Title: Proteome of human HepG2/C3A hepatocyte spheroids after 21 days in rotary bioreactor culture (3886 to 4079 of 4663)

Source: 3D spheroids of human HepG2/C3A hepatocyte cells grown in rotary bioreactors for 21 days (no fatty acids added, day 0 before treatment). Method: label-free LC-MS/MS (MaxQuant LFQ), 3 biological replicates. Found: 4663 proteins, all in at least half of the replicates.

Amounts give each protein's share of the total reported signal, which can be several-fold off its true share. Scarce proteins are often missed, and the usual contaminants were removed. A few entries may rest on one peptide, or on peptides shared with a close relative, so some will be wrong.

  AGPS – Alkyldihydroxyacetonephosphate synthase, peroxisomal [O00116] | 7.7 ppm
  NEDD4L – E3 ubiquitin-protein ligase NEDD4-like [Q96PU5] | 7.7 ppm
  RRM2B – Ribonucleoside-diphosphate reductase subunit M2 B [Q7LG56] | 7.7 ppm
  NFYC – Nuclear transcription factor Y subunit gamma [Q13952] | 7.7 ppm
  CDK5 – Cyclin-dependent kinase 5 [Q00535] | 7.7 ppm
  RAPGEF6 – Rap guanine nucleotide exchange factor 6 [Q8TEU7] | 7.6 ppm
  STX8 – Syntaxin-8 [Q9UNK0] | 7.6 ppm
  CDK7 – Cyclin-dependent kinase 7 [P50613] | 7.6 ppm
  NGLY1 – Peptide-N(4)-(N-acetyl-beta-glucosaminyl)asparagine amidase [Q96IV0] | 7.6 ppm
  SIL1 – Nucleotide exchange factor SIL1 [Q9H173] | 7.6 ppm
  BDH2 – Dehydrogenase/reductase SDR family member 6 [Q9BUT1] | 7.6 ppm, detected in 2 of 3
  SCFD2 – Sec1 family domain-containing protein 2 [Q8WU76] | 7.6 ppm
  PIGU – GPI-anchor transamidase component PIGU [Q9H490] | 7.6 ppm
  VPS33B – Vacuolar protein sorting-associated protein 33B [Q9H267] | 7.6 ppm
  DNAJC21 – DnaJ homolog subfamily C member 21 [Q5F1R6] | 7.6 ppm
  MAP1S – Microtubule-associated protein 1S [Q66K74] | 7.6 ppm
  PRUNE1 – Exopolyphosphatase PRUNE1 [Q86TP1] | 7.6 ppm
  BCL2L1 – Bcl-2-like protein 1 [Q07817] | 7.6 ppm, detected in 2 of 3
  BRD2 – Bromodomain-containing protein 2 [P25440] | 7.6 ppm
  MOCOS – Molybdenum cofactor sulfurase [Q96EN8] | 7.6 ppm
  STX10 – Syntaxin-10 [O60499] | 7.5 ppm
  EPDR1 – Mammalian ependymin-related protein 1 [Q9UM22] | 7.5 ppm
  DGLUCY – D-glutamate cyclase, mitochondrial [Q7Z3D6] | 7.5 ppm
  MIS18A – Protein Mis18-alpha [Q9NYP9] | 7.5 ppm
  EIF1B – Eukaryotic translation initiation factor 1b [O60739] | 7.5 ppm
  TMUB1 – Transmembrane and ubiquitin-like domain-containing protein 1 [Q9BVT8] | 7.5 ppm
  WIPF2 – WAS/WASL-interacting protein family member 2 [Q8TF74] | 7.5 ppm
  ZFAND2B – AN1-type zinc finger protein 2B [Q8WV99] | 7.5 ppm
  MCUR1 – Mitochondrial calcium uniporter regulator 1 [Q96AQ8] | 7.5 ppm
  PTGR3 – Prostaglandin reductase 3 [Q8N4Q0] | 7.5 ppm
  MBNL3 – Muscleblind-like protein 3 [Q9NUK0] | 7.4 ppm
  CCDC59 – Thyroid transcription factor 1-associated protein 26 [Q9P031] | 7.4 ppm
  TMBIM6 – Bax inhibitor 1 [P55061] | 7.4 ppm
  RABIF – Guanine nucleotide exchange factor MSS4 [P47224] | 7.4 ppm
  C4BPA – C4b-binding protein alpha chain [P04003] | 7.4 ppm
  RABL3 – Rab-like protein 3 [Q5HYI8] | 7.4 ppm
  KIAA1217 – Sickle tail protein homolog [Q5T5P2] | 7.4 ppm
  WARS2 – Tryptophan--tRNA ligase, mitochondrial [Q9UGM6] | 7.4 ppm
  RAB43 – Ras-related protein Rab-43 [Q86YS6] | 7.4 ppm
  ENDOG – Endonuclease G, mitochondrial [Q14249] | 7.4 ppm
  ZNF830 – Zinc finger protein 830 [Q96NB3] | 7.4 ppm
  HEATR5A – HEAT repeat-containing protein 5A [Q86XA9] | 7.3 ppm
  AVEN – Cell death regulator Aven [Q9NQS1] | 7.3 ppm
  MEP1A – Meprin A subunit alpha [Q16819] | 7.3 ppm
  MED23 – Mediator of RNA polymerase II transcription subunit 23 [Q9ULK4] | 7.3 ppm
  C17orf75 – Protein Njmu-R1 [Q9HAS0] | 7.3 ppm
  PTPN2 – Tyrosine-protein phosphatase non-receptor type 2 [P17706] | 7.3 ppm
  PLXNB1 – Plexin-B1 [O43157] | 7.3 ppm
  GEMIN2 – Gem-associated protein 2 [O14893] | 7.3 ppm
  NADSYN1 – Glutamine-dependent NAD(+) synthetase [Q6IA69] | 7.3 ppm
  RAP1A – Ras-related protein Rap-1A [P62834] | 7.3 ppm
  PRMT7 – Protein arginine N-methyltransferase 7 [Q9NVM4] | 7.3 ppm
  TBC1D24 – TBC1 domain family member 24 [Q9ULP9] | 7.2 ppm
  SAAL1 – Protein SAAL1 [Q96ER3] | 7.2 ppm
  PUM2 – Pumilio homolog 2 [Q8TB72] | 7.2 ppm
  P3H4 – Endoplasmic reticulum protein SC65 [Q92791] | 7.2 ppm
  MEAF6 – Chromatin modification-related protein MEAF6 [Q9HAF1] | 7.2 ppm
  TJAP1 – Tight junction-associated protein 1 [Q5JTD0] | 7.1 ppm
  FOXA1 – Hepatocyte nuclear factor 3-alpha [P55317] | 7.1 ppm
  NFYA – Nuclear transcription factor Y subunit alpha [P23511] | 7.1 ppm
  CRELD1 – Protein disulfide isomerase CRELD1 [Q96HD1] | 7.1 ppm
  EHMT2 – Histone-lysine N-methyltransferase EHMT2 [Q96KQ7] | 7.1 ppm
  TTI1 – TELO2-interacting protein 1 homolog [O43156] | 7.1 ppm
  KEAP1 – Kelch-like ECH-associated protein 1 [Q14145] | 7.1 ppm
  NEDD4 – E3 ubiquitin-protein ligase NEDD4 [P46934] | 7.1 ppm
  AGA – N(4)-(beta-N-acetylglucosaminyl)-L-asparaginase [P20933] | 7 ppm
  REXO4 – RNA exonuclease 4 [Q9GZR2] | 7 ppm
  POLR3F – DNA-directed RNA polymerase III subunit RPC6 [Q9H1D9] | 7 ppm
  MAPK8 – Mitogen-activated protein kinase 8 [P45983] | 7 ppm
  CEP170 – Centrosomal protein of 170 kDa [Q5SW79] | 7 ppm
  SLC38A5 – Sodium-coupled neutral amino acid transporter 5 [Q8WUX1] | 7 ppm
  UBE2A – Ubiquitin-conjugating enzyme E2 A [P49459] | 7 ppm
  CYFIP2 – Cytoplasmic FMR1-interacting protein 2 [Q96F07] | 7 ppm
  RNF181 – E3 ubiquitin-protein ligase RNF181 [Q9P0P0] | 6.9 ppm
  COA1 – Cytochrome c oxidase assembly factor 1 homolog [Q9GZY4] | 6.9 ppm
  UBE2E3 – Ubiquitin-conjugating enzyme E2 E3 [Q969T4] | 6.9 ppm
  ROCK1 – Rho-associated protein kinase 1 [Q13464] | 6.9 ppm
  ABI2 – Abl interactor 2 [Q9NYB9] | 6.9 ppm
  PLA2G12B – Group XIIB secretory phospholipase A2-like protein [Q9BX93] | 6.9 ppm
  SVIL – Supervillin [O95425] | 6.9 ppm
  BLOC1S2 – Biogenesis of lysosome-related organelles complex 1 subunit 2 [Q6QNY1] | 6.9 ppm
  NFATC2 – Nuclear factor of activated T-cells, cytoplasmic 2 [Q13469] | 6.9 ppm
  DDX28 – Probable ATP-dependent RNA helicase DDX28 [Q9NUL7] | 6.9 ppm
  MSH3 – DNA mismatch repair protein Msh3 [P20585] | 6.9 ppm
  COMMD4 – COMM domain-containing protein 4 [Q9H0A8] | 6.9 ppm
  QRSL1 – Glutamyl-tRNA(Gln) amidotransferase subunit A, mitochondrial [Q9H0R6] | 6.9 ppm
  BAG5 – BAG family molecular chaperone regulator 5 [Q9UL15] | 6.9 ppm
  DDX55 – ATP-dependent RNA helicase DDX55 [Q8NHQ9] | 6.9 ppm
  RP2 – Protein XRP2 [O75695] | 6.9 ppm
  MPRIP – Myosin phosphatase Rho-interacting protein [Q6WCQ1] | 6.9 ppm
  DNAJB6 – DnaJ homolog subfamily B member 6 [O75190] | 6.9 ppm
  TAPBP – Tapasin [O15533] | 6.9 ppm
  CARMIL1 – F-actin-uncapping protein LRRC16A [Q5VZK9] | 6.8 ppm
  SLC19A1 – Reduced folate transporter [P41440] | 6.8 ppm
  RAB23 – Ras-related protein Rab-23 [Q9ULC3] | 6.8 ppm
  NCK1 – SH2/SH3 adapter protein NCK1 [P16333] | 6.8 ppm
  GALT – Galactose-1-phosphate uridylyltransferase [P07902] | 6.8 ppm
  SPG21 – Maspardin [Q9NZD8] | 6.8 ppm
  TMEM192 – Transmembrane protein 192 [Q8IY95] | 6.8 ppm
  AIDA – Axin interactor, dorsalization-associated protein [Q96BJ3] | 6.7 ppm
  NCAPD3 – Condensin-2 complex subunit D3 [P42695] | 6.7 ppm
  PPP1R11 – E3 ubiquitin-protein ligase PPP1R11 [O60927] | 6.7 ppm, detected in 2 of 3
  DDX3Y – ATP-dependent RNA helicase DDX3Y [O15523] | 6.7 ppm
  FAM83H – Protein FAM83H [Q6ZRV2] | 6.7 ppm
  AKT1S1 – Proline-rich AKT1 substrate 1 [Q96B36] | 6.7 ppm
  NADK – NAD kinase [O95544] | 6.7 ppm, detected in 2 of 3
  TRAF2 – TNF receptor-associated factor 2 [Q12933] | 6.7 ppm
  EP400 – E1A-binding protein p400 [Q96L91] | 6.6 ppm
  ZFYVE16 – Zinc finger FYVE domain-containing protein 16 [Q7Z3T8] | 6.6 ppm
  ARSA – Arylsulfatase A [P15289] | 6.6 ppm
  NRM – Nurim [Q8IXM6] | 6.6 ppm
  ITSN2 – Intersectin-2 [Q9NZM3] | 6.6 ppm, detected in 2 of 3
  FBXO28 – F-box only protein 28 [Q9NVF7] | 6.6 ppm
  PAIP2 – Polyadenylate-binding protein-interacting protein 2 [Q9BPZ3] | 6.6 ppm
  NEMF – Ribosome quality control complex subunit NEMF [O60524] | 6.6 ppm
  RAB17 – Ras-related protein Rab-17 [Q9H0T7] | 6.6 ppm
  PHF6 – PHD finger protein 6 [Q8IWS0] | 6.6 ppm
  DHX33 – ATP-dependent RNA helicase DHX33 [Q9H6R0] | 6.6 ppm
  MRPS15 – Small ribosomal subunit protein uS15m [P82914] | 6.6 ppm, detected in 2 of 3
  AKAP17A – A-kinase anchor protein 17A [Q02040] | 6.6 ppm
  DCAF8 – DDB1- and CUL4-associated factor 8 [Q5TAQ9] | 6.6 ppm
  MLH1 – DNA mismatch repair protein Mlh1 [P40692] | 6.5 ppm
  HOOK3 – Protein Hook homolog 3 [Q86VS8] | 6.5 ppm
  CGGBP1 – CGG triplet repeat-binding protein 1 [Q9UFW8] | 6.5 ppm
  SLC35E1 – Solute carrier family 35 member E1 [Q96K37] | 6.5 ppm
  TUBGCP3 – Gamma-tubulin complex component 3 [Q96CW5] | 6.5 ppm
  MED8 – Mediator of RNA polymerase II transcription subunit 8 [Q96G25] | 6.5 ppm
  MYO5B – Unconventional myosin-Vb [Q9ULV0] | 6.5 ppm
  STAU2 – Double-stranded RNA-binding protein Staufen homolog 2 [Q9NUL3] | 6.5 ppm
  SERPINA5 – Plasma serine protease inhibitor [P05154] | 6.5 ppm
  ARRB2 – Beta-arrestin-2 [P32121] | 6.5 ppm
  UBIAD1 – UbiA prenyltransferase domain-containing protein 1 [Q9Y5Z9] | 6.5 ppm
  DNTTIP1 – Deoxynucleotidyltransferase terminal-interacting protein 1 [Q9H147] | 6.5 ppm
  THUMPD3 – tRNA (guanine(6)-N(2))-methyltransferase THUMP3 [Q9BV44] | 6.5 ppm
  RBPJ – Recombining binding protein suppressor of hairless [Q06330] | 6.4 ppm
  TMEM30A – Cell cycle control protein 50A [Q9NV96] | 6.4 ppm
  UBE2J1 – Ubiquitin-conjugating enzyme E2 J1 [Q9Y385] | 6.4 ppm
  TMEM208 – Transmembrane protein 208 [Q9BTX3] | 6.4 ppm, detected in 2 of 3
  WASHC4 – WASH complex subunit 4 [Q2M389] | 6.4 ppm
  PRPF39 – Pre-mRNA-processing factor 39 [Q86UA1] | 6.4 ppm, detected in 2 of 3
  CA5A – Carbonic anhydrase 5A, mitochondrial [P35218] | 6.4 ppm
  ARHGAP12 – Rho GTPase-activating protein 12 [Q8IWW6] | 6.4 ppm
  TSEN34 – tRNA-splicing endonuclease subunit Sen34 [Q9BSV6] | 6.4 ppm
  SDSL – Serine dehydratase-like [Q96GA7] | 6.4 ppm
  VPS52 – Vacuolar protein sorting-associated protein 52 homolog [Q8N1B4] | 6.4 ppm
  DHTKD1 – 2-oxoadipate dehydrogenase complex component E1 [Q96HY7] | 6.4 ppm
  RPS19BP1 – Active regulator of SIRT1 [Q86WX3] | 6.3 ppm
  HSCB – Iron-sulfur cluster co-chaperone protein HscB [Q8IWL3] | 6.3 ppm
  ORC4 – Origin recognition complex subunit 4 [O43929] | 6.3 ppm
  LYPLAL1 – Lysophospholipase-like protein 1 [Q5VWZ2] | 6.3 ppm
  EMC4 – ER membrane protein complex subunit 4 [Q5J8M3] | 6.3 ppm
  NUDT15 – Nucleotide triphosphate diphosphatase NUDT15 [Q9NV35] | 6.3 ppm
  AKT1 – RAC-alpha serine/threonine-protein kinase [P31749] | 6.3 ppm, detected in 2 of 3
  SLC4A7 – Sodium bicarbonate cotransporter 3 [Q9Y6M7] | 6.3 ppm
  CDK4 – Cyclin-dependent kinase 4 [P11802] | 6.3 ppm
  FHL3 – Four and a half LIM domains protein 3 [Q13643] | 6.3 ppm
  PSMC3IP – Homologous-pairing protein 2 homolog [Q9P2W1] | 6.3 ppm
  ALG11 – GDP-Man:Man(3)GlcNAc(2)-PP-Dol alpha-1,2-mannosyltransferase [Q2TAA5] | 6.3 ppm
  SNX9 – Sorting nexin-9 [Q9Y5X1] | 6.3 ppm
  NANP – N-acylneuraminate-9-phosphatase [Q8TBE9] | 6.3 ppm
  IGF2 – Insulin-like growth factor 2 [P01344] | 6.3 ppm
  APTX – Aprataxin [Q7Z2E3] | 6.3 ppm
  GOLPH3L – Golgi phosphoprotein 3-like [Q9H4A5] | 6.3 ppm
  BCL10 – B-cell lymphoma/leukemia 10 [O95999] | 6.2 ppm
  SWAP70 – Switch-associated protein 70 [Q9UH65] | 6.2 ppm
  GGPS1 – Geranylgeranyl pyrophosphate synthase [O95749] | 6.2 ppm
  EFL1 – Elongation factor-like GTPase 1 [Q7Z2Z2] | 6.2 ppm
  CCL20 – C-C motif chemokine 20 [P78556] | 6.2 ppm, detected in 2 of 3
  DNAJC17 – DnaJ homolog subfamily C member 17 [Q9NVM6] | 6.2 ppm
  CMTM6 – CKLF-like MARVEL transmembrane domain-containing protein 6 [Q9NX76] | 6.2 ppm, detected in 2 of 3
  NFKBIB – NF-kappa-B inhibitor beta [Q15653] | 6.1 ppm
  IQSEC1 – IQ motif and SEC7 domain-containing protein 1 [Q6DN90] | 6.1 ppm
  SMG1 – Serine/threonine-protein kinase SMG1 [Q96Q15] | 6.1 ppm
  CUL7 – Cullin-7 [Q14999] | 6.1 ppm
  GTF2H1 – General transcription factor IIH subunit 1 [P32780] | 6.1 ppm
  PPP1R10 – Serine/threonine-protein phosphatase 1 regulatory subunit 10 [Q96QC0] | 6.1 ppm
  GXYLT1 – Glucoside xylosyltransferase 1 [Q4G148] | 6.1 ppm
  TNFRSF10B – Tumor necrosis factor receptor superfamily member 10B [O14763] | 6 ppm
  ANKRD16 – Ankyrin repeat domain-containing protein 16 [Q6P6B7] | 6 ppm
  CDC42BPB – Serine/threonine-protein kinase MRCK beta [Q9Y5S2] | 6 ppm
  PREPL – Prolyl endopeptidase-like [Q4J6C6] | 6 ppm
  GLMN – Glomulin [Q92990] | 6 ppm
  ANKRD46 – Ankyrin repeat domain-containing protein 46 [Q86W74] | 6 ppm
  GPAA1 – GPI-anchor transamidase component GPAA1 [O43292] | 6 ppm
  ORC2 – Origin recognition complex subunit 2 [Q13416] | 6 ppm
  SAP130 – Histone deacetylase complex subunit SAP130 [Q9H0E3] | 6 ppm
  ELF1 – ETS-related transcription factor Elf-1 [P32519] | 6 ppm
  MPHOSPH6 – M-phase phosphoprotein 6 [Q99547] | 6 ppm
  CDKAL1 – Threonylcarbamoyladenosine tRNA methylthiotransferase [Q5VV42] | 6 ppm
  MAPK9 – Mitogen-activated protein kinase 9 [P45984] | 6 ppm
  HABP4 – Intracellular hyaluronan-binding protein 4 [Q5JVS0] | 6 ppm
  RTN4IP1 – NAD(P)H oxidoreductase RTN4IP1, mitochondrial [Q8WWV3] | 6 ppm
  PPT2 – Lysosomal thioesterase PPT2 [Q9UMR5] | 6 ppm
  TM9SF1 – Transmembrane 9 superfamily member 1 [O15321] | 5.9 ppm